Title: Sus scrofa PRKRA Protein activator of interferon induced protein kinase EIF2AK2

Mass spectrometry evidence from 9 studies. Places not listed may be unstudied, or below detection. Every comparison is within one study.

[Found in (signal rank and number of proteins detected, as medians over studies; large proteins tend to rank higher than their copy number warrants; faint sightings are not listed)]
* cerebral cortex | no. 1000 of 4600 (1 study)
* left ventricle | no. 1400 of 5000 (1 study)
* right atrium | no. 1600 of 5200 (1 study)
* left atrium | no. 1700 of 5200 (1 study)
* granulosa cells | no. 1400 of 3700 (2 studies, 1200 to 1600)
* right ventricle | no. 1700 of 5000 (1 study)
* caudate nucleus | no. 2100 of 5100 (1 study)
* heart left ventricle | no. 1700 of 3500 (1 study)
* pituitary gland | no. 2400 of 6400 (1 study)
* pancreas | no. 3500 of 6900 (1 study)
* anterior pituitary cells | no. 4100 of 6400 (1 study)
* liver | no. 3900 of 5600 (1 study)